**Homo sapiens CIP2A (Protein CIP2A) [Q8TCG1] (entries 1 to 287 of 575)**

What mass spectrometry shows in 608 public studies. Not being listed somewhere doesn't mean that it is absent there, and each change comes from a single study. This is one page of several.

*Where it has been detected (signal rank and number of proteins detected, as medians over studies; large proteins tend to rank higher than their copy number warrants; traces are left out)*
* LPS141 cells | rank 87 of 6600 (1 study)
* MDA-MB-231-LM2 cells | rank 160 of 5600 (1 study)
* semen | rank 100 of 780 (1 study)
* LM2 cells | rank 590 of 7400 (1 study)
* OECM-1 cells | rank 580 of 6700 (1 study)
* embryoid bodies | rank 670 of 7200 (1 study)
* OCI-Ly1 cells | rank 710 of 7900 (1 study)
* HaCaT cells (Homo sapiens with Human alphaherpesvirus 1) | rank 610 of 5800 (1 study)
* tumor interstitial fluid | rank 420 of 2200 (1 study)
* Hs 578T cells | rank 700 of 5500 (1 study)
* ovarian clear cell carcinoma cells | rank 770 of 6100 (1 study)
* HFFF2 cells (Homo sapiens with Human betaherpesvirus 5) | rank 940 of 6800 (1 study)
* JJN-3 cells | rank 1100 of 8400 (1 study)
* pancreatic stellate cells | rank 810 of 4200 (1 study)
* TIG-3 cells | rank 1100 of 6700 (1 study)
* renal proximal tubular epithelial cells (Homo sapiens with BK polyomavirus) | rank 1100 of 7500 (1 study)
* SeAx cells | rank 780 of 3500 (1 study)
* 1BR3-hTERT cells | rank 1100 of 7400 (1 study)
* U1 cells (Homo sapiens with Human immunodeficiency virus 1) | rank 1100 of 6400 (1 study)
* SNU-423 cells | rank 1200 of 6600 (1 study)
* foreskin fibroblasts | rank 1200 of 7200 (1 study)
* 1321N1 cells | rank 1500 of 11000 (1 study)
* UM-UC-3 cells | rank 940 of 4100 (2 studies, 870 to 1000)
* NALM-6 cells | rank 1300 of 8100 (1 study)
* pancreas | rank 1200 of 6300 (2 studies, 710 to 1700)
* SNU-C5 cells (Homo sapiens with Escherichia coli) | rank 1400 of 9100 (1 study)
* HCCLM3 cells | rank 1200 of 5800 (1 study)
* MEL202 R625G-DEG cells | rank 1400 of 7900 (1 study)
* renal proximal tubular epithelial cells | rank 1300 of 7500 (1 study)
* fibroblasts (Homo sapiens with Murine respirovirus) | rank 1300 of 7300 (1 study)
* lymphoma cell lines | rank 1500 of 9100 (1 study)
* K029A cells | rank 1300 of 6600 (1 study)
* A549-hACE2 cells (Homo sapiens with Severe acute respiratory syndrome coronavirus 2) | rank 1300 of 6700 (1 study)
* cancer cell lines | rank 1400 of 6900 (2 studies, 940 to 1800)
* SNU-C5 cells | rank 1500 of 8000 (1 study)
* T-ALL cells | rank 1500 of 7500 (1 study)
* A549-hACE2 cells | rank 1400 of 6700 (1 study)
* HFFF-TERT fibroblasts (Homo sapiens with Vaccinia virus) | rank 1500 of 6900 (2 studies, 1300 to 1700)
* low-grade serous ovarian cancer cells | rank 1000 of 3400 (1 study)
* H9 embryonic stem cells | rank 1200 of 4600 (1 study)
* RC-K8 cells | rank 1600 of 7800 (1 study)
* A431 cells | rank 1700 of 7900 (3 studies, 1600 to 1900)
* GAMG cells | rank 1600 of 7000 (2 studies, 1300 to 1800)
* NCI-H23 cells | rank 1400 of 5400 (2 studies, 1300 to 1500)
* Ishikawa cells | rank 1500 of 6800 (1 study)
* liver sinusoidal endothelial cells | rank 1600 of 6800 (1 study)
* BLM cells | rank 1700 of 7700 (1 study)
* D283 Med cells | rank 1900 of 9600 (1 study)
* HT-1080 cells | rank 1400 of 5000 (5 studies, 1000 to 2500)
* LNCaP AI cells | rank 1600 of 6700 (1 study)
* SaOS-2 cells | rank 1400 of 5400 (2 studies)
* iPSC-derived dopaminergic neurons | rank 1800 of 8800 (1 study)
* A1847 cells | rank 1300 of 4400 (1 study)
* HFFF-TERT fibroblasts | rank 1600 of 6900 (2 studies, 1500 to 1800)
* Huh7 cells (Homo sapiens with MERS coronavirus) | rank 1600 of 6900 (1 study)
* T24 cells | rank 1700 of 7700 (2 studies, 620 to 2900)
* NCI-H1975 cells | rank 1800 of 7900 (1 study)
* Ewing sarcoma cells | rank 1700 of 7300 (1 study)
* HK-2 cells (Homo sapiens with Severe acute respiratory syndrome coronavirus 2) | rank 1300 of 4300 (1 study)
* bladder cancer cell lines | rank 1400 of 4900 (1 study)
* SKOV3-IP1 cells | rank 1600 of 6300 (1 study)
* HaCaT cells | rank 1900 of 8400 (3 studies, 570 to 3400)
* hTERT RPE-1 cells | rank 1800 of 7800 (2 studies, 1500 to 2200)
* U-87 MG cells | rank 1800 of 7400 (3 studies, 860 to 2700)
* BT-549 cells | rank 1700 of 7000 (3 studies, 1600 to 1900)
* triple-negative breast cancer cells | rank 990 of 2300 (1 study)
* BeWo b30 cells | rank 1300 of 4000 (1 study)
* MCF7 and T47D cells | rank 1800 of 7400 (1 study)
* HEK293T cells (Homo sapiens with Severe acute respiratory syndrome coronavirus 2) | rank 1500 of 5200 (1 study)
* NT2-D1 cells | rank 1500 of 4800 (1 study)
* urothelial cells | rank 1800 of 7500 (1 study)
* Hep3B2.1-7 cells | rank 1700 of 6600 (1 study)
* Panc 10.05 cells | rank 1600 of 5500 (1 study)
* bone marrow reticulocytes | rank 890 of 1700 (1 study)
* A375R cells | rank 1600 of 5600 (1 study)
* HPAC cells | rank 1700 of 6100 (1 study)
* U937 cells | rank 1600 of 5800 (5 studies, 1100 to 2000)
* cancer-associated fibroblasts | rank 1700 of 6400 (1 study)
* MFM223 and MDA-MB-231 cells | rank 1800 of 6900 (1 study)
* Kasumi-1 cells | rank 1500 of 4500 (3 studies, 1400 to 2700)
* urothelial cells (Homo sapiens with BK polyomavirus) | rank 1900 of 7500 (1 study)
* HEL92.1.7 cells | rank 1700 of 5800 (1 study)
* U2OS cells | rank 1700 of 5900 (16 studies, middle half 1100 to 2200)
* Panc-1 cells | rank 1700 of 6200 (6 studies, 1200 to 2000)
* glioma stem cells | rank 1900 of 7000 (3 studies, 1800 to 2800)
* Mast97 cells | rank 2100 of 8700 (1 study)
* SW1990 cells | rank 1900 of 7000 (1 study)
* MO3.13 cells | rank 1300 of 3200 (1 study)
* HFFF2 cells | rank 1900 of 6700 (1 study)
* AC16 cells | rank 1900 of 6500 (2 studies, 1600 to 2100)
* embryonic stem cells | rank 2000 of 7200 (5 studies, 800 to 3800)
* A375 cells | rank 1800 of 6100 (11 studies, middle half 1500 to 2800)
* SK-MEL-147 cells | rank 2100 of 8000 (1 study)
* Ramos cells | rank 1900 of 6700 (2 studies, 1600 to 2300)
* neural progenitor cells | rank 2000 of 7500 (2 studies, 1900 to 2200)
* TEX cells | rank 2000 of 6800 (1 study)
* MelJuSo cells | rank 1700 of 5000 (2 studies, 1100 to 2300)
* WaGa cells (Homo sapiens with Merkel cell polyomavirus) | rank 1600 of 4200 (1 study)
* MIA PaCa-2 cells | rank 1900 of 6100 (9 studies, middle half 1700 to 2000)
* HEK293T cells | rank 1800 of 5600 (38 studies, middle half 1600 to 2400)
* RPTEC/TERT1 cells | rank 1600 of 4000 (1 study)
* pancreatic duct-like organoids | rank 1500 of 3900 (1 study)
* AML cells | rank 1900 of 6200 (2 studies, 1300 to 2600)
* OVCAR-8 cells | rank 2000 of 6300 (2 studies, 880 to 3100)
* MD55A3 cells | rank 2200 of 7700 (1 study)
* stem cell-derived cerebral organoids | rank 1900 of 5600 (1 study)
* testis | rank 1900 of 5700 (1 study)
* fibroblasts | rank 2200 of 7500 (2 studies, 1400 to 3000)
* A673 cells | rank 1900 of 5900 (2 studies, 1100 to 2800)
* SIG-M5 cells | rank 1900 of 5800 (1 study)
* SK-MEL-28 cells | rank 2600 of 11000 (1 study)
* HCC1937 cells | rank 1600 of 4100 (1 study)
* HUVEC-CS cells | rank 2000 of 5900 (1 study)
* glioblastoma cells | rank 2200 of 7200 (3 studies, 1600 to 4100)
* THP-1 cells | rank 2000 of 6100 (9 studies, middle half 1700 to 2600)
* U251 cells | rank 2100 of 6600 (2 studies, 1900 to 2400)
* SK-MEL-239 cells | rank 1800 of 4700 (1 study)
* MDA-MB-468 cells | rank 2000 of 5600 (3 studies, 610 to 3400)
* A-498 cells | rank 2300 of 7400 (1 study)
* MM6 cells | rank 2000 of 5900 (1 study)
* MOLT-4 cells | rank 2000 of 5600 (2 studies, 1300 to 2700)
* AC16 cells (Homo sapiens with Severe acute respiratory syndrome coronavirus 2) | rank 1800 of 4400 (1 study)
* T cells | rank 1900 of 5100 (3 studies, 1900 to 2900)
* SK-MEL-2 cells | rank 2200 of 6600 (1 study)
* tumor pericytes | rank 2000 of 5600 (1 study)
* BJ-5ta cells | rank 2200 of 6400 (1 study)
* melanoma | rank 2300 of 7400 (2 studies, 2000 to 2700)
* cultured breast cell line | rank 2300 of 6900 (1 study)
* 143B cells | rank 1800 of 4500 (1 study)
* HLE-B3 cells | rank 1800 of 4600 (1 study)
* MAST109 cells | rank 2500 of 8700 (1 study)
* T47D cells | rank 2000 of 5600 (5 studies, 710 to 2900)
* MDA-MB-231 cells | rank 1900 of 4900 (27 studies, middle half 1400 to 2700)
* A549 cells (Homo sapiens with Influenza A virus) | rank 2300 of 7100 (4 studies, 1800 to 3200)
* ML-2 cells | rank 2100 of 5800 (1 study)
* LX-2 cells | rank 2400 of 7300 (2 studies)
* MM.1S cells | rank 2400 of 6900 (4 studies, 470 to 4700)
* colon cancer cells | rank 2200 of 6100 (1 study)
* C-28/I2 cells | rank 1800 of 3800 (1 study)
* SH-SY5Y cells | rank 2500 of 7500 (11 studies, middle half 2300 to 3100)
* QBI-293 cells | rank 2400 of 7000 (1 study)
* 22Rv1 cells | rank 2200 of 5900 (4 studies, 520 to 4700)
* UT-7 cells | rank 2200 of 5900 (1 study)
* RKO cells | rank 2400 of 6500 (6 studies, 770 to 3500)
* cultured cancer cells | rank 2700 of 8300 (1 study)
* induced pluripotent stem cells | rank 2600 of 7700 (15 studies, middle half 1800 to 3300)
* Flp-In 293 cells | rank 2600 of 7700 (1 study)
* SKM-1 cells | rank 2300 of 6000 (1 study)
* iPSC-derived astrocytes (Homo sapiens with JC polyomavirus) | rank 2600 of 7600 (1 study)
* vertebra bone marrow | rank 2200 of 5400 (1 study)
* NCI-H929 cells | rank 2800 of 8500 (1 study)
* pelvis bone marrow | rank 2200 of 5500 (1 study)
* A549-ACE2 cells | rank 2100 of 5100 (3 studies, 1900 to 3100)
* WM239A cells | rank 2500 of 7200 (1 study)
* SW1463 cells | rank 2800 of 8600 (1 study)
* KG-1 cells | rank 2300 of 6000 (1 study)
* K562 cells | rank 2500 of 6900 (17 studies, middle half 1500 to 3300)
* A431/CCKBR cells | rank 1800 of 3500 (1 study)
* EA.hy926 cells | rank 2700 of 7900 (2 studies, 2600 to 2800)
* AsPC-1 cells | rank 2200 of 5300 (2 studies, 1800 to 2600)
* Jurkat cells | rank 2500 of 6500 (13 studies, middle half 1600 to 3200)
* SU-DIPGXIII cells | rank 1600 of 2600 (1 study)
* SEM cells | rank 2800 of 8100 (1 study)
* SK-BR-3 cells | rank 2300 of 5700 (2 studies, 1100 to 3500)
* A549 cells | rank 2600 of 7100 (18 studies, middle half 2500 to 2800)
* hESC-derived organoids | rank 2600 of 7200 (1 study)
* A549 cells (Homo sapiens with Influenza B virus) | rank 2300 of 5300 (1 study)
* LS1034 cells | rank 2700 of 7900 (1 study)
* DLD-1 cells | rank 2700 of 7800 (4 studies, 2400 to 3400)
* MV4-11 cells | rank 2500 of 6700 (5 studies, 1900 to 4500)
* OCI-AML2 cells | rank 2200 of 5200 (2 studies, 1900 to 2600)
* HPNE cells | rank 2200 of 4900 (1 study)
* RS4;11 cells | rank 2400 of 5800 (1 study)
* PL-21 cells | rank 2400 of 5700 (1 study)
* Huh7 cells (Homo sapiens with SARS coronavirus) | rank 2500 of 6500 (1 study)
* COR-L24 cells | rank 2900 of 8500 (1 study)
* GP2d cells | rank 2500 of 6200 (1 study)
* iPS cells | rank 2700 of 7100 (2 studies, 2500 to 2800)
* mesenchymal stem cells | rank 2700 of 7500 (1 study)
* 293T cells (Homo sapiens with Severe acute respiratory syndrome coronavirus 2) | rank 2700 of 7600 (1 study)
* BT40 cells | rank 2100 of 4600 (1 study)
* Mono-Mac-6 cells | rank 2400 of 6000 (1 study)
* HFFF-TERT fibroblasts (Homo sapiens with human cytomegalovirus) | rank 2400 of 5800 (1 study)
* HEK293 cells | rank 2700 of 7000 (34 studies, middle half 2000 to 3300)
* MOLM-13 cells | rank 2800 of 7600 (2 studies, 2400 to 3200)
* Expi293F cells | rank 1900 of 3400 (1 study)
* 293T cells | rank 2800 of 7600 (1 study)
* VL-17A cells | rank 2500 of 6100 (1 study)
* SET-2 cells | rank 2500 of 5900 (1 study)
* MRC-5 cells | rank 1900 of 3500 (1 study)
* WPMY-1 cells | rank 1800 of 3100 (1 study)
* SD-1 cells | rank 2400 of 5700 (1 study)
* HL-60 cells | rank 2400 of 5600 (2 studies, 1400 to 3500)
* iPSC-derived neuronal cells | rank 2800 of 7600 (1 study)
* HFE145 cells | rank 1600 of 2400 (1 study)
* dermal microvascular endothelial cells | rank 2600 of 6700 (2 studies, 2600 to 2700)
* BT-20 cells | rank 2000 of 4000 (1 study)
* KM12L4a cells | rank 2400 of 5600 (1 study)
* MEG-01 cells | rank 2800 of 7400 (1 study)
* A2780 cells | rank 2800 of 7300 (3 studies, 1900 to 3300)
* Caco-2 cells (Homo sapiens with Severe acute respiratory syndrome coronavirus 2) | rank 2500 of 5900 (2 studies, 2000 to 3000)
* PC-3 cells | rank 2600 of 6400 (9 studies, middle half 2200 to 3000)
* HEK293A cells | rank 2200 of 4400 (1 study)
* A549-ACE2 cells (Homo sapiens with Severe acute respiratory syndrome coronavirus 2) | rank 2400 of 5200 (3 studies, 1900 to 3300)
* Caco-2 cells | rank 2500 of 5700 (4 studies, 1800 to 3000)
* KCNR cells | rank 3100 of 8700 (1 study)
* RD cells | rank 2900 of 7700 (2 studies, 2700 to 3100)
* NB4 cells | rank 2300 of 4900 (2 studies)
* SCaBER cells | rank 2400 of 5400 (1 study)
* LP-1 cells | rank 3000 of 8100 (1 study)
* induced neurons | rank 3000 of 8100 (2 studies, 2300 to 3700)
* OMM2.5 cells | rank 1900 of 3400 (1 study)
* HT-29 cells | rank 3100 of 8300 (4 studies, 1400 to 4100)
* HCT116 cells | rank 2700 of 6300 (17 studies, middle half 2400 to 3500)
* OCI-AML3 cells | rank 2400 of 5200 (2 studies)
* PNT1A cells | rank 2500 of 5300 (1 study)
* bone marrow mesenchymal stem cells | rank 2100 of 4000 (1 study)
* trophectoderm-like cells | rank 3200 of 8600 (1 study)
* H1299 cells | rank 3000 of 7500 (2 studies, 2900 to 3000)
* OV81.2 cells | rank 2900 of 7200 (1 study)
* Huh7 cells (Homo sapiens with Severe acute respiratory syndrome coronavirus 2) | rank 3000 of 7600 (1 study)
* OCI-AML5 cells | rank 2600 of 5900 (1 study)
* MCF-7 cells | rank 2800 of 6700 (14 studies, middle half 2300 to 3100)
* A549 cells (Homo sapiens with Severe acute respiratory syndrome coronavirus 2) | rank 2700 of 6000 (2 studies, 2600 to 2700)
* NIH:OVCAR-3 cells | rank 2400 of 4900 (1 study)
* Huh7 cells | rank 3000 of 7600 (7 studies, 1600 to 4100)
* OCI cells | rank 1800 of 2600 (1 study)
* cervical squamous cell carcinoma cells | rank 2800 of 6300 (1 study)
* skull | rank 2500 of 5100 (1 study)
* NB1 cells | rank 3200 of 8300 (2 studies, 3000 to 3400)
* SK-N-BE(2) cells (Homo sapiens with Human alphaherpesvirus 3) | rank 2600 of 5600 (1 study)
* A549-ACE2 cells (Homo sapiens with Severe acute respiratory syndrome-related coronavirus) | rank 2400 of 4800 (1 study)
* prostate tumor orthograft (Homo sapiens with Mus musculus) | rank 1800 of 2700 (1 study)
* dental pulp stem cells | rank 2300 of 4400 (1 study)
* KMS-34 cells | rank 2400 of 4700 (1 study)
* SU.86.86 cells | rank 3100 of 7900 (1 study)
* synovial fibroblasts | rank 2700 of 6000 (1 study)
* iPSC-derived microglia | rank 2800 of 6500 (1 study)
* OVCAR-3 cells | rank 3300 of 8700 (2 studies, 2500 to 4100)
* CD4+ T cells | rank 3100 of 7700 (2 studies, 1700 to 4500)
* activated CD4+ T cells | rank 2100 of 3400 (1 study)
* ES-2 cells | rank 2500 of 4800 (1 study)
* neural stem cells | rank 3300 of 8400 (2 studies, 2900 to 3600)
* iPSC-derived podocytes | rank 2100 of 3400 (1 study)
* vertebra | rank 2700 of 5700 (1 study)
* HMEC-1 cells | rank 2100 of 3300 (1 study)
* KG-1a cells | rank 2800 of 6000 (1 study)
* germinal vesicle oocytes | rank 2800 of 6000 (1 study)
* LS180 cells | rank 3800 of 11000 (1 study)
* epithelial cells | rank 2000 of 2900 (1 study)
* Caki-1 cells | rank 2100 of 3400 (1 study)
* Calu-3 cells (Homo sapiens with Severe acute respiratory syndrome coronavirus 2) | rank 3200 of 7400 (2 studies, 2800 to 3600)
* KYSE-270 cells | rank 3400 of 8300 (1 study)
* NLF cells | rank 2200 of 3600 (1 study)
* HMC3 cells | rank 3400 of 8100 (2 studies, 1800 to 5000)
* sperm | rank 2700 of 5000 (3 studies, 2600 to 5100)
* cholangiocytes | rank 3300 of 7500 (1 study)
* ERα-CALUX cells | rank 2600 of 4700 (1 study)
* iPSC-derived neurons | rank 3000 of 6300 (2 studies, 2900 to 3200)
* EOL-1 cells | rank 2900 of 5900 (1 study)
* A549 cells (Homo sapiens with Human adenovirus C serotype 5) | rank 2900 of 5600 (1 study)
* BT-474 cells | rank 2900 of 5800 (4 studies, 900 to 3600)
* NCI-H660 cells | rank 3700 of 9500 (1 study)
* JeKo-1 cells | rank 2800 of 5500 (1 study)
* iPSC-derived cardiac cells | rank 3200 of 6800 (1 study)
* IMR-90 cells | rank 3300 of 7500 (1 study)
* LS174T cells | rank 3000 of 6000 (1 study)
* prostate cancer cells | rank 3500 of 8400 (2 studies, 3500 to 3600)
* pancreatic cancer cells | rank 3300 of 7000 (2 studies, 2600 to 3900)
* mesangial cells | rank 3200 of 6800 (1 study)
* HUVEC | rank 3500 of 7900 (2 studies, 3300 to 3700)
* H441 cells | rank 3500 of 7700 (2 studies, 2900 to 4000)
* SK-N-BE(2) cells | rank 3200 of 6600 (2 studies, 3000 to 3400)
* CD8+ CAR-T cells | rank 3200 of 6400 (1 study)
* OPM-2 cells | rank 3600 of 8100 (1 study)
* HPB-ALL cells | rank 2300 of 3200 (1 study)
* cerebral organoids | rank 3400 of 7200 (2 studies, 2300 to 4500)
* RPE-1 cells | rank 2700 of 4600 (1 study)
* DAOY cells | rank 3100 of 5900 (2 studies, 2400 to 3700)
* P12-ICHIKAWA cells | rank 2300 of 3300 (1 study)
* glioblastoma stem cells | rank 2300 of 3400 (1 study)
* SW620 cells | rank 3300 of 6800 (3 studies, 1700 to 4100)
* LOUCY cells | rank 2400 of 3600 (1 study)
* BE(2)-C cells | rank 3500 of 7400 (1 study)
* TT cells | rank 3700 of 8100 (1 study)
* SW480 cells | rank 3500 of 7400 (6 studies, 2600 to 4000)
* PLB-985 cells | rank 3200 of 5900 (1 study)